# Bckdk (Branched-chain alpha-ketoacid dehydrogenase kinase), Rattus norvegicus

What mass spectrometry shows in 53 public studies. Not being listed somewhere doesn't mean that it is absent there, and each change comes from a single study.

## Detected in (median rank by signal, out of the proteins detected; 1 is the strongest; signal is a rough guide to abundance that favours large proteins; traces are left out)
- right ventricle	rank 880 of 5300 (1 study)
- left ventricle	rank 920 of 5400 (1 study)
- right atrium	rank 1200 of 5700 (1 study)
- left atrium	rank 1300 of 5600 (1 study)
- INS-1E cells	rank 1900 of 10000 (1 study)
- RCS cells	rank 1100 of 3400 (1 study)
- muscle	rank 780 of 1400 (1 study)
- heart	rank 1200 of 3100 (12 studies, middle half 1100 to 1300)
- heart left ventricle	rank 1300 of 3300 (2 studies, 1200 to 1400)
- atrial cardiomyocytes	rank 1500 of 4400 (1 study)
- kidney tubules	rank 1900 of 5900 (1 study)
- glomerulus	rank 2000 of 6200 (1 study)
- INS-1 cells	rank 1900 of 5000 (1 study)
- heart ventricle	rank 1300 of 2100 (1 study)
- kidney	rank 2000 of 5100 (5 studies, 1300 to 2000)
- INS-1 832/13 cells	rank 1600 of 3200 (1 study)
- liver	rank 1700 of 3500 (8 studies, middle half 1600 to 1800)
- submandibular gland	rank 2000 of 4700 (1 study)
- cardiomyocytes	rank 2000 of 4000 (3 studies, 830 to 2600)
- cerebellar white matter	rank 2300 of 4900 (1 study)
- skeletal muscle	rank 1700 of 2600 (2 studies, 1100 to 2300)
- cerebellum molecular layer	rank 2400 of 5100 (1 study)
- lung	rank 3000 of 7600 (2 studies, 2800 to 3200)
- prostate	rank 2400 of 3900 (1 study)
- lateral septum	rank 2400 of 3800 (1 study)
- bone marrow mesenchymal stromal cells	rank 3500 of 7300 (1 study)
- frontal cortex	rank 3100 of 5800 (2 studies, 2400 to 3800)
- heart primordium	rank 3700 of 7200 (1 study)
- hippocampus	rank 3900 of 8000 (3 studies, 3000 to 4800)
- NR8383 cells	rank 3700 of 6000 (1 study)
- primitive heart tube	rank 4100 of 7100 (1 study)
- spinal cord	rank 3900 of 6200 (3 studies, 2600 to 4200)
- neurointermediate lobe of pituitary	rank 5400 of 7800 (1 study)

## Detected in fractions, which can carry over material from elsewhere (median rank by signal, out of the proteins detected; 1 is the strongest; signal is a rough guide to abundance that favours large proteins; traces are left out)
- INS-1E cells, nucleus	rank 430 of 9300 (1 study)
- INS-1E cells, membranes	rank 1500 of 9300 (1 study)

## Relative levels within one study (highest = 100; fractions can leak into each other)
- kidney 100, skeletal muscle 63, lung 52, testis 25
- fractions of INS-1E cells: nucleus 100, membranes 13, whole 10

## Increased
- angiotumoroids of primary rat breast tumor cells co-cultured with adipose-derived microvascular fragments in low-attachment culture vs spheroids of primary rat breast tumor cells grown in low-attachment culture | angiotumoroid (tumor cells plus microvascular fragments) vs tumor cell spheroid | 2.6x (n=4)
- angiotumoroids of primary rat breast tumor cells co-cultured with adipose-derived microvascular fragments in low-attachment culture vs spheroids of rat adipose-derived microvascular fragments grown in low-attachment culture | angiotumoroid (tumor cells plus microvascular fragments) vs microvascular fragment spheroid | 2.5x (n=4)
- membrane-enriched fraction of rat L6 myoblast cell line differentiated into myotubes | 7-day myotubes vs undifferentiated myoblasts | 1.7x (n=3)
- liver of adult female Wistar rats | pregnancy (day 18 of gestation) vs non-pregnant | 2.2x (n=7)

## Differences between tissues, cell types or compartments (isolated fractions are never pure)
- Rattus norvegicus INS-1E cells | nucleus vs total lysate | 9x higher (n=3)
- Rattus norvegicus | kidney vs lung | 3.2x higher (n=8, technical repeats)
- heart tissue of rats | left atrium vs left ventricle | 1.8x lower (n=3)
- Rattus norvegicus | lung vs kidney | 2.1x lower (n=4)
- Rattus norvegicus | skeletal muscle vs liver, both fresh frozen | 3.8x higher (n=4)
- heart tissue of rats | right atrium vs right ventricle | 1.8x lower (n=3)
- Rattus norvegicus | testis vs kidney | 3.9x lower (n=4)

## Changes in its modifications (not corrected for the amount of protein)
- S33 phosphorylation (Q00972): differentiated rat L6 myotubes | aripiprazole vs untreated | 2.5x lower (n=4)